Title: 4-Hydroxyisoleucine

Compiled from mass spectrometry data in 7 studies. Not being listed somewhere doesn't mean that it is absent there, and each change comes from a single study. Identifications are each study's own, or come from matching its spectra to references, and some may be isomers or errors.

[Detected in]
- fruit (Eriobotrya japonica)	1 study
- feces (Mus musculus)	1 study
- CD8+ T cells (Mus musculus)	1 study
- lake water (microbial community)	1 study
- coastal seawater (microbial community)	1 study
- open ocean seawater (microbial community)	1 study
- seawater (microbial community)	1 study
- sea ice (microbial community)	1 study
- oceanic water column (microbial community)	1 study

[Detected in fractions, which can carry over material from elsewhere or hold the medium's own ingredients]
- surface seawater, particulate matter (microbial community)	1 study

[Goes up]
- grain-based chow vs low-fiber purified diet, both with anti-PD-1 — feces of female C57BL/6J mice bearing subcutaneous tumors — 5.3× (n=6)

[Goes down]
- high-cellulose purified diet vs low-fiber purified diet, both with anti-PD-1 — feces of female C57BL/6J mice bearing subcutaneous tumors — 4.7× (n=6)
- 3 °C and salinity 21 vs 0 °C and salinity 35 — particulate matter from incubated surface seawater microbial community, western Antarctic Peninsula — 3.9× (n=3)